== Mus musculus Mfsd1 (Lysosomal dipeptide transporter MFSD1) ==

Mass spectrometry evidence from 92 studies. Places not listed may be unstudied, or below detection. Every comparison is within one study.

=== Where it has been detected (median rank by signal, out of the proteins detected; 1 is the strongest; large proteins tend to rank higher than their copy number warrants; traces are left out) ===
- splenic red pulp macrophages [rank 1500 of 6400 (1 study)]
- GT1-7 cells [rank 1300 of 3700 (1 study)]
- BV-2 cells [rank 2000 of 6200 (3 studies, 1400 to 4100)]
- N9 microglia [rank 2400 of 6300 (1 study)]
- MH22a cells [rank 2400 of 6300 (1 study)]
- bone marrow monocytes [rank 2000 of 4100 (1 study)]
- late 1-cell embryo [rank 2300 of 5200 (2 studies, 2000 to 2700)]
- NIH-3T3 cells [rank 2700 of 6800 (1 study)]
- cultured microglia [rank 2800 of 7000 (1 study)]
- late 2-cell embryo [rank 2400 of 5200 (2 studies, 2000 to 2800)]
- brain endothelial cells [rank 1900 of 3100 (1 study)]
- peritoneal macrophages [rank 2800 of 6800 (1 study)]
- Neuro-2a cells [rank 2900 of 7200 (2 studies, 1600 to 4200)]
- alveolar macrophages [rank 2200 of 4000 (1 study)]
- C2C12 cells [rank 2700 of 6100 (2 studies, 1800 to 3700)]
- liver sinusoidal endothelial cells [rank 2900 of 6500 (1 study)]
- BMA3.1A7 cells [rank 2700 of 5500 (1 study)]
- MII oocytes [rank 2800 of 5200 (2 studies, 2500 to 3000)]
- MutuDC cells [rank 3100 of 6400 (1 study)]
- AML cells [rank 2900 of 5600 (1 study)]
- preosteoclasts [rank 3000 of 5600 (1 study)]
- IMG microglial cells [rank 3500 of 7700 (2 studies, 3300 to 3700)]
- RAW264.7 cells [rank 2800 of 4900 (1 study)]
- cancer-associated fibroblasts [rank 3100 of 5500 (1 study)]
- microglia [rank 3400 of 6700 (6 studies, 900 to 6100)]
- spinal cord stem cell cultures [rank 3800 of 7700 (1 study)]
- hepatoma cells [rank 4000 of 8600 (1 study)]
- kidney [rank 3700 of 6600 (10 studies, middle half 3100 to 4300)]
- epididymal white adipose tissue [rank 3300 of 5300 (2 studies, 3000 to 3600)]
- mast cells [rank 3700 of 6600 (1 study)]
- bone marrow-derived macrophages [rank 3800 of 6300 (5 studies, 1400 to 4500)]
- cortical astrocytes [rank 3900 of 6500 (1 study)]
- dorsal root ganglion [rank 4300 of 7600 (2 studies, 3600 to 5000)]
- Ba/F3 cells [rank 3800 of 5700 (1 study)]
- bEnd.3 cells [rank 3800 of 5600 (1 study)]
- J774A.1 cells [rank 3900 of 5900 (1 study)]
- astrocytes [rank 4100 of 6200 (1 study)]
- kidney tubules [rank 4000 of 6100 (2 studies, 3600 to 4400)]
- cortical neurons [rank 4400 of 6900 (1 study)]
- immortalized bone marrow-derived macrophages [rank 4300 of 6300 (1 study)]
- gonadal white adipocytes [rank 4700 of 7600 (1 study)]
- spleen [rank 4900 of 8200 (4 studies, 3900 to 6000)]
- embryonic fibroblasts [rank 4600 of 6900 (5 studies, 2800 to 5900)]
- liver [rank 4700 of 7000 (5 studies, 1800 to 6300)]
- hematopoietic progenitor cells [rank 4600 of 6600 (1 study)]
- spinal cord macrophages [rank 5200 of 8400 (1 study)]
- fibroblasts [rank 5100 of 7900 (1 study)]
- visceral adipose tissue [rank 5700 of 8700 (1 study)]
- subcutaneous adipose tissue [rank 5800 of 8700 (1 study)]
- kidney glomerulus [rank 5900 of 8800 (1 study)]
- primary neurons [rank 6400 of 9200 (1 study)]

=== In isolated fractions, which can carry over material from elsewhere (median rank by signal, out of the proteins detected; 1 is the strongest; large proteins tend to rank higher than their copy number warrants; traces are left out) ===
- bone marrow-derived macrophages, phagosomes [rank 350 of 2100 (1 study)]
- GT1-7 cells, light organelle pellet [rank 510 of 3500 (1 study)]
- E0771 LM2 cells, plasma membrane [rank 720 of 3300 (1 study)]
- RAW264.7 cells, phagosomes [rank 740 of 2800 (1 study)]
- bone marrow, membranes [rank 2100 of 8500 (1 study)]

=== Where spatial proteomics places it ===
- lysosome [E14TG2a cells]

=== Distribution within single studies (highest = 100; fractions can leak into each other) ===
- kidney 100, liver 67, brain 25
- BV-2 cells 100, cultured microglia 45, microglia 26
- kidney 100, liver 63, brain 34
- fractions of 4T1 cells: blebbisomes 100, 2800 g pellet 92, small extracellular vesicles 83, motile vesicles 62, down to large extracellular vesicles 42

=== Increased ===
- B cells purified from lymph nodes of adult C57BL/6 mice; anti-CD40 + IL-4 (40 h) vs naive: 4.6-fold (n=3)
- B cells purified from lymph nodes of adult C57BL/6 mice; anti-IgM + anti-CD40 + IL-4 (40 h) vs naive: 3.1-fold (n=3)
- B cells purified from lymph nodes of adult C57BL/6 mice; anti-IgM + IL-4 (40 h) vs naive: 2.5-fold (n=3)
- EpCAM+ colonic epithelial cells sorted from distal colon of C57BL/6 mice; wild-type C. rodentium-attached cells (6 dpi) vs uninfected: 1.4-fold (n=3)
- EpCAM+ colonic epithelial cells sorted from distal colon of C57BL/6 mice; CRM12 C. rodentium-attached cells (6 dpi) vs uninfected: 1.4-fold (n=3)
- mouse embryonic fibroblasts and early iPSC colonies during reprogramming with Yamanaka factors; CYLD-deficient vs wild-type, day 3 of reprogramming: 2.1-fold (n=3)
- kidney lysosomal fractions of mice; AEP knockout vs wild type: 2-fold (n=3)
- liver of male C57BL/6 mice; CCl4 vs olive oil control: 1.3-fold (n=3)
- livers of adult female mice after 24 h fasting; hepatocyte Tsc1 knockout vs wild type: 1.3-fold (n=4)
- lung of adult C57BL/6J mice; bleomycin (21 days) vs PBS, in wild type: 1.3-fold (n=3)
- mouse embryonic fibroblast (MEF) cells; osmotic stress (sucrose 450 mosm/L, 24 h) vs control medium, both mock transfected: 6-fold (n=5)
- mouse embryonic fibroblast (MEF) cells; osmotic stress (sucrose 450 mosm/L, 24 h) vs control medium, both Bpgm knockdown: 3.2-fold (n=5)
- acutely isolated (CD11b MACS) microglia from mice; Cln3Δex7/8 homozygous vs control, at 12 months of age: 1.6-fold (n=4)
- mouse NIH-3T3 fibroblasts; valinomycin with oleic acid vs valinomycin alone: quantified only in Valinomycin + oleic acid (n=3)
- pancreas of mice; cerulein-induced acute pancreatitis vs sham: 1.7-fold (n=6)
- sciatic nerve of 4-week-old male mice; spared nerve injury vs sham surgery, 14 days after: 1.7-fold (n=6)

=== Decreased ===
- mouse embryonic fibroblasts with wild-type eIF2α (S/S); 200 nM halofuginone (5 h) vs untreated, in eIF2α S/S cells: 1.5-fold (n=2)
- immortalized mouse macrophages with CRISPR MARCKS knockout; LPS (24 h) vs untreated, in MARCKS knockout cells: 2-fold (n=3)
- mini-gut organoids grown from mouse Lgr5+ intestinal stem cells in Matrigel; differentiated enterocyte-like state (Wnt inhibition with IWP-2) vs crypt-like state (Wnt stimulation with CHIR99021): 1.7-fold (n=3)
- mini-gut organoids grown in Matrigel from mouse Lgr5+ intestinal stem cells; differentiated (Wnt inhibition, IWP-2) vs crypt-like (Wnt stimulation, CHIR99021): 1.8-fold (n=3)
- leukemia stem cell-enriched GFP+Kit+ bone marrow cells from mice transplanted with LSK cells transduced with an oncogene; AML1-ETO-driven vs MLL-AF9-driven leukemia: 10-fold (n=4)
- mouse MH22a hepatoma cells; tirapazamine-resistant subline (kept in 5 µM tirapazamine) vs parental line: 1.3-fold (n=3)

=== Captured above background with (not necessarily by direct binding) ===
- anti-HA pull-downs from immortalized mouse embryonic fibroblasts; LysoTag lysosome IP vs mock IP, wild-type VPS35: 20-fold (n=6)
- anti-HA pull-downs from immortalized mouse embryonic fibroblasts; LysoTag lysosome IP vs mock IP, VPS35 D620N: 29-fold (n=6)
- anti-HA pull-downs from homozygous VPS35 D620N knock-in mouse embryonic fibroblasts; LysoTag lysosome IP vs mock IP: 19-fold (n=6)
- lysosomal immunoprecipitates from doxycycline-inducible Cas9 mouse embryonic fibroblasts expressing TMEM192 tags; TMEM192-3xHA Lyso-IP vs TMEM192-2xFlag control IP: 6.1-fold (n=4)
- lysosome immunoprecipitates from liver of adult mice; LysoTag (L+) lysosome IP vs control (L-) IP: 42-fold (n=3)
- anti-HA lysosome immunoprecipitates from mouse Neuro-2a neuroblastoma cells; TMEM192-3xHA anti-HA LysoIP vs untagged background, cells without human APOE: 9.6-fold (n=3)
- anti-HA lysosome immunoprecipitates from mouse Neuro-2a neuroblastoma cells; TMEM192-3xHA anti-HA LysoIP vs untagged background, cells expressing human APOE3: 26-fold (n=3)

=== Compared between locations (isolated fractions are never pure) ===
- Mus musculus; kidney vs brain: 4-fold higher (n=2)
- Mus musculus; kidney vs brain: 2.9-fold higher (n=2)
- Mus musculus; liver vs brain: 2.7-fold higher (n=2)

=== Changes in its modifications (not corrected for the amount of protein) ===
- S20 phosphorylation (Q9DC37): mouse Ba/F3 pro-B cells expressing JAK2 V617F; Ybx1 shRNA knockdown vs non-targeting shRNA: 3.6-fold lower (n=4)